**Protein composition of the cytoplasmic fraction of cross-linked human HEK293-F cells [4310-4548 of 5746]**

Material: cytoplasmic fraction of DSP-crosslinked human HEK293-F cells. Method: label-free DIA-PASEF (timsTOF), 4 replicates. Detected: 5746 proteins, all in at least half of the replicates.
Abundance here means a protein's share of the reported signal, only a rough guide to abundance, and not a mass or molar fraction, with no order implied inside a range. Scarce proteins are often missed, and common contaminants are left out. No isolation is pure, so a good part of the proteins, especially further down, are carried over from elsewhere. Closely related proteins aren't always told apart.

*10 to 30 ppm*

| symbol | protein | annotated in |
| --- | --- | --- |
| ABCB10 | ATP-binding cassette sub-family B member 10, mitochondrial | mitochondrion |
| ACTR6 | Actin-related protein 6 | cytoplasm and cytoskeleton |
| ADAMTS1 | A disintegrin and metalloproteinase with thrombospondin motifs 1 | secreted and extracellular space |
| AFG3L2 | Mitochondrial inner membrane m-AAA protease component AFG3L2 | mitochondrion |
| ALG12 | Dol-P-Man:Man(7)GlcNAc(2)-PP-Dol alpha-1,6-mannosyltransferase | endoplasmic reticulum |
| ALS2 | Alsin |  |
| ANAPC10 | Anaphase-promoting complex subunit 10 |  |
| ANKRD40 | Ankyrin repeat domain-containing protein 40 |  |
| ANKRD50 | Ankyrin repeat domain-containing protein 50 | endosome |
| ARHGAP18 | Rho GTPase-activating protein 18 | cytoplasm |
| ARHGAP5 | Rho GTPase-activating protein 5 | cytoplasm and cell membrane |
| ARHGEF16 | Rho guanine nucleotide exchange factor 16 | cytoplasm |
| ARHGEF40 | Rho guanine nucleotide exchange factor 40 | cytoplasm |
| ARPP19 | cAMP-regulated phosphoprotein 19 | cytoplasm |
| ATL3 | Atlastin-3 | endoplasmic reticulum |
| ATM | Serine-protein kinase ATM | nucleus and cytoplasmic vesicle |
| ATP11C | Phospholipid-transporting ATPase IG | cell membrane and endoplasmic reticulum |
| ATP1B1 | Sodium/potassium-transporting ATPase subunit beta-1 | cell membrane and apical cell membrane |
| B3GLCT | Beta-1,3-glucosyltransferase | endoplasmic reticulum |
| BCL10 | B-cell lymphoma/leukemia 10 | cytoplasm and perinuclear region |
| BORCS6 | BLOC-1-related complex subunit 6 | lysosome |
| BRAP | BRCA1-associated protein | cytoplasm |
| BTBD2 | BTB/POZ domain-containing protein 2 | cytoplasm |
| C2orf69 | Mitochondrial protein C2orf69 | mitochondrion |
| C9orf72 | Guanine nucleotide exchange factor C9orf72 | cytoplasm and nucleus |
| CAMK1D | Calcium/calmodulin-dependent protein kinase type 1D | cytoplasm and nucleus |
| CAMSAP2 | Calmodulin-regulated spectrin-associated protein 2 | cytoplasm and cytoskeleton |
| CARMIL1 | F-actin-uncapping protein LRRC16A | cytoplasm and cytoskeleton |
| CASP2 | Caspase-2 |  |
| CASP9 | Caspase-9 |  |
| CASTOR2 | Cytosolic arginine sensor for mTORC1 subunit 2 | cytoplasm and cytosol |
| CCDC88A | Girdin | cell membrane and cytoplasm |
| CCNH | Cyclin-H | nucleus |
| CD109 | CD109 antigen | cell membrane |
| CDC42EP1 | Cdc42 effector protein 1 | endomembrane system and cytoplasm |
| CEP41 | Centrosomal protein of 41 kDa | cytoplasm and cytoskeleton |
| CHD8 | Chromodomain-helicase-DNA-binding protein 8 | nucleus |
| CHM | Rab proteins geranylgeranyltransferase component A 1 | cytoplasm and cytosol |
| CLCC1 | Chloride channel CLIC-like protein 1 | endoplasmic reticulum |
| COG6 | Conserved oligomeric Golgi complex subunit 6 | Golgi |
| COQ5 | 2-methoxy-6-polyprenyl-1,4-benzoquinol methylase, mitochondrial | mitochondrion |
| COX6C | Cytochrome c oxidase subunit 6C | mitochondrion |
| COX7A2 | Cytochrome c oxidase subunit 7A2, mitochondrial | mitochondrion |
| CRMP1 | Dihydropyrimidinase-related protein 1 | cytoplasm and cytoskeleton |
| CSNK1G3 | Casein kinase I isoform gamma-3 | cytoplasm |
| DCAF5 | DDB1- and CUL4-associated factor 5 |  |
| DCAF6 | DDB1- and CUL4-associated factor 6 | nucleus |
| DCP2 | m7GpppN-mRNA hydrolase | cytoplasm and p-body |
| DDX27 | Probable ATP-dependent RNA helicase DDX27 | nucleus and nucleolus |
| DENND4C | DENN domain-containing protein 4C | cytoplasmic vesicle membrane and cell membrane |
| DENND6A | Protein DENND6A | recycling endosome and cytoplasm |
| DHX37 | Probable ATP-dependent RNA helicase DHX37 | nucleus and nucleolus |
| DNA2 | DNA replication ATP-dependent helicase/nuclease DNA2 | nucleus and mitochondrion |
| DNAJC11 | DnaJ homolog subfamily C member 11 | mitochondrion |
| DNM1 | Dynamin-1 | cell membrane and membrane |
| DOCK4 | Dedicator of cytokinesis protein 4 | cell membrane and cell projection |
| DSC2 | Desmocollin-2 | cell membrane and cell junction |
| DSCC1 | Sister chromatid cohesion protein DCC1 | nucleus |
| DXO | Decapping and exoribonuclease protein | nucleus |
| EHBP1 | EH domain-binding protein 1 | cytoplasm and membrane |
| EPHA7 | Ephrin type-A receptor 7 | cell membrane |
| ESPL1 | Separin | cytoplasm and nucleus |
| EZH2 | Histone-lysine N-methyltransferase EZH2 | nucleus |
| FARP1 | FERM, ARHGEF and pleckstrin domain-containing protein 1 | cell membrane and synapse |
| FBLN1 | Fibulin-1 |  |
| FBXO45 | F-box/SPRY domain-containing protein 1 | secreted and postsynaptic cell membrane |
| FBXW9 | F-box/WD repeat-containing protein 9 |  |
| FCHO2 | F-BAR domain only protein 2 | membrane and clathrin-coated pit |
| FHIP2A | FHF complex subunit HOOK interacting protein 2A |  |
| FHIT | Bis(5'-adenosyl)-triphosphatase | cytoplasm and mitochondrion |
| FNDC3A | Fibronectin type-III domain-containing protein 3A | Golgi |
| GDE1 | Glycerophosphodiester phosphodiesterase 1 | cell membrane and cytoplasmic vesicle membrane |
| GFPT2 | Glutamine--fructose-6-phosphate aminotransferase [isomerizing] 2 |  |
| GGA3 | ADP-ribosylation factor-binding protein GGA3 | Golgi and endosome membrane |
| GGACT | Gamma-glutamylaminecyclotransferase |  |
| GLE1 | mRNA export factor GLE1 | nucleus and cytoplasm |
| GNAQ | Guanine nucleotide-binding protein G(q) subunit alpha | cell membrane and Golgi |
| GNL3L | Guanine nucleotide-binding protein-like 3-like protein | nucleus and nucleolus |
| GOLGA4 | Golgin subfamily A member 4 | cytoplasm and Golgi |
| GOLGA7 | Golgin subfamily A member 7 | Golgi |
| GPAT3 | Glycerol-3-phosphate acyltransferase 3 | endoplasmic reticulum |
| GPM6B | Neuronal membrane glycoprotein M6-b | cell membrane |
| GRAMD1A | Protein Aster-A | endoplasmic reticulum and cell membrane |
| GTPBP10 | GTP-binding protein 10 | nucleus and nucleolus |
| GUF1 | Translation factor GUF1, mitochondrial | mitochondrion |
| HAUS3 | HAUS augmin-like complex subunit 3 | cytoplasm and cytoskeleton |
| HMGCR | 3-hydroxy-3-methylglutaryl-coenzyme A reductase | endoplasmic reticulum and peroxisome |
| HPS3 | BLOC-2 complex member HPS3 | cytoplasm and cytosol |
| IFT122 | Intraflagellar transport protein 122 homolog |  |
| IFT81 | Intraflagellar transport protein 81 homolog | cell projection and cilium |
| IKBKB | Inhibitor of nuclear factor kappa-B kinase subunit beta | cytoplasm and nucleus |
| INO80C | INO80 complex subunit C | nucleus |
| INTS13 | Integrator complex subunit 13 | nucleus and cytoplasm |
| ITM2C | Integral membrane protein 2C | lysosome and cell membrane |
| JAGN1 | Protein jagunal homolog 1 | endoplasmic reticulum |
| KAT8 | Histone acetyltransferase KAT8 | nucleus and chromosome |
| KDSR | 3-ketodihydrosphingosine reductase | endoplasmic reticulum |
| KHK | Ketohexokinase |  |
| KIF3B | Kinesin-like protein KIF3B | cytoplasm and cytoskeleton |
| KIF7 | Kinesin-like protein KIF7 | cell projection and cilium |
| KIN | DNA/RNA-binding protein KIN17 | nucleus and cytoplasm |
| KLHL22 | Kelch-like protein 22 | cytoplasm and cytosol |
| KRI1 | Protein KRI1 homolog |  |
| LAMB2 | Laminin subunit beta-2 | secreted and extracellular space |
| LDLRAP1 | Low density lipoprotein receptor adapter protein 1 | cytoplasm |
| LIMD1 | LIM domain-containing protein 1 | cytoplasm and nucleus |
| LMO7 | LIM domain 7 |  |
| MALT1 | Mucosa-associated lymphoid tissue lymphoma translocation protein 1 | cytoplasm and perinuclear region |
| MAN2B2 | Epididymis-specific alpha-mannosidase | secreted |
| MAP3K6 | Mitogen-activated protein kinase kinase kinase 6 |  |
| MARCHF5 | E3 ubiquitin-protein ligase MARCHF5 | mitochondrion and endoplasmic reticulum |
| MARK3 | MAP/microtubule affinity-regulating kinase 3 | cell membrane and cell projection |
| MED15 | Mediator of RNA polymerase II transcription subunit 15 | cytoplasm and nucleus |
| MED23 | Mediator of RNA polymerase II transcription subunit 23 | nucleus |
| MED4 | Mediator of RNA polymerase II transcription subunit 4 | nucleus |
| METTL9 | Protein-L-histidine N-pros-methyltransferase | endoplasmic reticulum and mitochondrion |
| MIB1 | E3 ubiquitin-protein ligase MIB1 | cytoplasm and cytoskeleton |
| MORC2 | ATPase MORC2 | nucleus and cytoplasm |
| MOSPD1 | Motile sperm domain-containing protein 1 | endoplasmic reticulum and Golgi |
| MRPL30 | Large ribosomal subunit protein uL30m | mitochondrion |
| MRPL50 | Large ribosomal subunit protein mL50 | mitochondrion |
| MRPS12 | Small ribosomal subunit protein uS12m | mitochondrion |
| MRPS31 | Small ribosomal subunit protein mS31 | mitochondrion |
| MRPS6 | Small ribosomal subunit protein bS6m | mitochondrion |
| MT-ND5 | NADH-ubiquinone oxidoreductase chain 5 | mitochondrion |
| MTERF3 | Transcription termination factor 3, mitochondrial | mitochondrion |
| MTPAP | Poly(A) RNA polymerase, mitochondrial | cytoplasm and mitochondrion |
| MYO9A | Unconventional myosin-IXa | membrane and cytoplasm |
| NAF1 | H/ACA ribonucleoprotein complex non-core subunit NAF1 | cytoplasm and nucleus |
| NBEA | Neurobeachin | cytoplasm and membrane |
| NCOA6 | Nuclear receptor coactivator 6 | nucleus |
| NDUFS4 | NADH dehydrogenase [ubiquinone] iron-sulfur protein 4, mitochondrial | mitochondrion |
| NEURL4 | Neuralized-like protein 4 | cytoplasm and cytoskeleton |
| NHSL3 | NHS-like protein 3 |  |
| NID1 | Nidogen-1 | secreted and extracellular space |
| NOC3L | Nucleolar complex protein 3 homolog | nucleus and nucleolus |
| NOL11 | Nucleolar protein 11 | nucleus and nucleolus |
| NSUN5 | 28S rRNA (cytosine-C(5))-methyltransferase | nucleus and nucleolus |
| NUP42 | Nucleoporin NUP42 | nucleus and nuclear pore complex |
| NUSAP1 | Nucleolar and spindle-associated protein 1 | cytoplasm and nucleus |
| OGFOD3 | 2-oxoglutarate and iron-dependent oxygenase domain-containing protein 3 | membrane |
| ORC4 | Origin recognition complex subunit 4 | nucleus |
| ORC6 | Origin recognition complex subunit 6 | nucleus |
| OTUD4 | OTU domain-containing protein 4 | cytoplasm and nucleus |
| PARD3 | Partitioning defective 3 homolog | cytoplasm and endomembrane system |
| PBLD | Phenazine biosynthesis-like domain-containing protein |  |
| PBXIP1 | Pre-B-cell leukemia transcription factor-interacting protein 1 | cytoplasm and cytoskeleton |
| PCID2 | PCI domain-containing protein 2 | cytoplasm and nucleus |
| PCNT | Pericentrin | cytoplasm and cytoskeleton |
| PDS5B | Sister chromatid cohesion protein PDS5 homolog B | nucleus |
| PEX26 | Peroxisome assembly protein 26 | peroxisome |
| PEX3 | Peroxisomal biogenesis factor 3 | peroxisome |
| PFDN5 | Prefoldin subunit 5 | nucleus and cytoplasm |
| PHKA2 | Phosphorylase b kinase regulatory subunit alpha, liver isoform | cell membrane |
| PIGU | GPI-anchor transamidase component PIGU | endoplasmic reticulum |
| PLA2G4A | Cytosolic phospholipase A2 | cytoplasm and Golgi |
| PLCB1 | 1-phosphatidylinositol 4,5-bisphosphate phosphodiesterase beta-1 | nucleus and cytoplasm |
| PLCG2 | 1-phosphatidylinositol 4,5-bisphosphate phosphodiesterase gamma-2 | membrane raft |
| PLEKHA1 | Pleckstrin homology domain containing A1 |  |
| PMS2 | Mismatch repair endonuclease PMS2 | nucleus |
| POGZ | Pogo transposable element with ZNF domain | nucleus and chromosome |
| POLR1F | DNA-directed RNA polymerase I subunit RPA43 | nucleus and nucleolus |
| PPFIA3 | Liprin-alpha-3 | cytoplasm and cytoplasmic vesicle |
| PPFIBP1 | Liprin-beta-1 | cytoplasm and cell cortex |
| PPP1R12C | Protein phosphatase 1 regulatory subunit 12C | cytoplasm and cytoskeleton |
| PPP2R3B | Serine/threonine-protein phosphatase 2A regulatory subunit B'' subunit beta | nucleus |
| PROSER2 | Proline and serine-rich protein 2 |  |
| PRPF18 | Pre-mRNA-splicing factor 18 | nucleus |
| PRPF38B | Pre-mRNA-splicing factor 38B | nucleus |
| PUS3 | tRNA pseudouridine(38/39) synthase | nucleus |
| PVR | Poliovirus receptor | cell membrane and secreted |
| QPCTL | Glutaminyl-peptide cyclotransferase-like protein | Golgi |
| RAB8B | Ras-related protein Rab-8B | cell membrane and cytoplasmic vesicle |
| RAD51AP1 | RAD51-associated protein 1 | chromosome and nucleus |
| RAD9A | Cell cycle checkpoint control protein RAD9A | nucleus |
| RALBP1 | RalA-binding protein 1 | cell membrane and cytoplasm |
| RFTN1 | Raftlin | cell membrane and cytoplasm |
| RNF220 | E3 ubiquitin-protein ligase RNF220 | cytoplasm and nucleus |
| RP2 | Protein XRP2 | cell membrane and cell projection |
| RPUSD3 | Mitochondrial mRNA pseudouridine synthase RPUSD3 | mitochondrion |
| RSRC2 | Arginine/serine-rich coiled-coil protein 2 |  |
| RTN4IP1 | NAD(P)H oxidoreductase RTN4IP1, mitochondrial | mitochondrion |
| SAP18 | Histone deacetylase complex subunit SAP18 | nucleus and cytoplasm |
| SAPCD2 | Suppressor APC domain-containing protein 2 | cytoplasm and nucleus |
| SCAPER | S phase cyclin A-associated protein in the endoplasmic reticulum | endoplasmic reticulum and nucleus |
| SCD5 | Stearoyl-CoA desaturase 5 | endoplasmic reticulum |
| SEPHS2 | Selenide, water dikinase 2 |  |
| SEPTIN5 | Septin-5 | cytoplasm and cytoskeleton |
| SESN2 | Sestrin-2 | cytoplasm |
| SETMAR | Histone-lysine N-methyltransferase SETMAR | nucleus and chromosome |
| SH3GL2 | Endophilin-A1 | cytoplasm and membrane |
| SHKBP1 | SH3KBP1-binding protein 1 | lysosome |
| SIPA1L2 | Signal-induced proliferation-associated 1-like protein 2 |  |
| SKA1 | SKA complex subunit 1 | cytoplasm and cytoskeleton |
| SLBP | Histone RNA hairpin-binding protein | cytoplasm and nucleus |
| SLC12A4 | Solute carrier family 12 member 4 | cell membrane |
| SLC27A2 | Long-chain fatty acid transport protein 2 | endoplasmic reticulum and peroxisome |
| SLC35F6 | Solute carrier family 35 member F6 | mitochondrion and lysosome |
| SLC7A6OS | Probable RNA polymerase II nuclear localization protein SLC7A6OS | cytoplasm and nucleus |
| SMARCD1 | SWI/SNF-related matrix-associated actin-dependent regulator of chromatin subfamily D member 1 | nucleus |
| SMUG1 | Single-strand selective monofunctional uracil DNA glycosylase | nucleus |
| SNAPIN | SNARE-associated protein Snapin | membrane and cytoplasm |
| SOX11 | Transcription factor SOX-11 | nucleus |
| SPAG5 | Sperm-associated antigen 5 | cytoplasm and cytoskeleton |
| SPINDOC | Spindlin interactor and repressor of chromatin-binding protein | nucleus and chromosome |
| SPNS1 | Protein spinster homolog 1 | lysosome and mitochondrion |
| SPOUT1 | 28S rRNA (uridine-N(3))-methyltransferase | cytoplasm and cytoskeleton |
| SRCAP | Helicase SRCAP | nucleus |
| STBD1 | Starch-binding domain-containing protein 1 | preautophagosomal structure membrane and endoplasmic reticulum |
| STK38L | Serine/threonine-protein kinase 38-like | cytoplasm and cytoskeleton |
| STX6 | Syntaxin-6 | Golgi and recycling endosome membrane |
| SUFU | Suppressor of fused homolog | cytoplasm and nucleus |
| TAB2 | TGF-beta-activated kinase 1 and MAP3K7-binding protein 2 | membrane and endosome membrane |
| TBC1D17 | TBC1 domain family member 17 | cytoplasmic vesicle and autophagosome |
| TDRD7 | Tudor domain-containing protein 7 | cytoplasm |
| TIMM13 | Mitochondrial import inner membrane translocase subunit Tim13 | mitochondrion |
| TMED1 | Transmembrane emp24 domain-containing protein 1 | cell membrane and endoplasmic reticulum |
| TMEM102 | Transmembrane protein 102 | cell membrane |
| TMSB10 | Thymosin beta-10 | cytoplasm and cytoskeleton |
| TRAPPC9 | Trafficking protein particle complex subunit 9 | Golgi and endoplasmic reticulum |
| TRIM32 | E3 ubiquitin-protein ligase TRIM32 | cytoplasm and mitochondrion |
| TRMT13 | tRNA:m(4)X modification enzyme TRM13 homolog |  |
| TSC22D4 | TSC22 domain family protein 4 | nucleus and cytoplasm |
| TYSND1 | Peroxisomal leader peptide-processing protease | peroxisome |
| UBA52 | Ubiquitin-ribosomal protein eL40 fusion protein | cytoplasm and nucleus |
| UBE2C | Ubiquitin-conjugating enzyme E2 C |  |
| UBE3D | E3 ubiquitin-protein ligase E3D | cytoplasm |
| UNK | RING finger protein unkempt homolog | cytoplasm |
| UQCRB | Cytochrome b-c1 complex subunit 7 | mitochondrion |
| VCPIP1 | Deubiquitinating protein VCPIP1 | nucleus and cytoplasm |
| VMP1 | Vacuole membrane protein 1 | endoplasmic reticulum and cell membrane |
| VWA8 | von Willebrand factor A domain-containing protein 8 | mitochondrion and peroxisome |
| WDR47 | WD repeat-containing protein 47 | cytoplasm and cytoskeleton |
| WDR55 | WD repeat-containing protein 55 | nucleus and nucleolus |
| WDR75 | WD repeat-containing protein 75 | nucleus and nucleolus |
| WIPI2 | WD repeat domain phosphoinositide-interacting protein 2 | preautophagosomal structure membrane |
| ZC3H7A | Zinc finger CCCH domain-containing protein 7A | nucleus |
| ZFAND1 | AN1-type zinc finger protein 1 | cytoplasm and stress granule |
| ZFPL1 | Zinc finger protein-like 1 | Golgi |